# ABC transporter related (Amuc_0003), Akkermansia muciniphila

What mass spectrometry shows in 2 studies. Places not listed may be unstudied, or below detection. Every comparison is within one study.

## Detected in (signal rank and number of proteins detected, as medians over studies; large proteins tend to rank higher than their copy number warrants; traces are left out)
• cultured cells  #770 of 1500 (1 study)
• feces (Mus musculus with Bacteroides caecimuris with Akkermansia muciniphila)  #1500 of 3900 (1 study)

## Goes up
• added Akkermansia muciniphila vs Bacteroides caecimuris alone, in control mice [feces of gnotobiotic mice colonized with Bacteroides caecimuris]: quantified only in wild type, +Akkermansia (n=6)
• added Akkermansia muciniphila vs Bacteroides caecimuris alone, in Hsp60-deleted mice [feces of gnotobiotic mice colonized with Bacteroides caecimuris]: quantified only in Hsp60 deletion, +Akkermansia (n=6)